ADP-ribosylation factor-like protein 6 (ARL6) in Sus scrofa [A0A4X1ULC5]

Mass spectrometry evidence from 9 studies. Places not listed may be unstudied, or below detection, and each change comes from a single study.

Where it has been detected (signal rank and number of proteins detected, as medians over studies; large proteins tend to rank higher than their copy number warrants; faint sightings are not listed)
  kidney: no. 1900 of 3300 (1 study)
  pituitary gland: no. 2700 of 6400 (1 study)
  caudate nucleus: no. 2600 of 5100 (1 study)
  granulosa cells: no. 2100 of 3100 (1 study)
  cerebral cortex: no. 2700 of 4600 (1 study)
  lung: no. 3400 of 6100 (1 study)
  anterior pituitary cells: no. 3500 of 6400 (1 study)
  right atrium: no. 3300 of 5200 (1 study)
  endometrium: no. 3400 of 5100 (1 study)
  left ventricle: no. 3300 of 5000 (1 study)
  left atrium: no. 3400 of 5200 (1 study)
  pancreatic ductal organoids: no. 4800 of 8300 (1 study)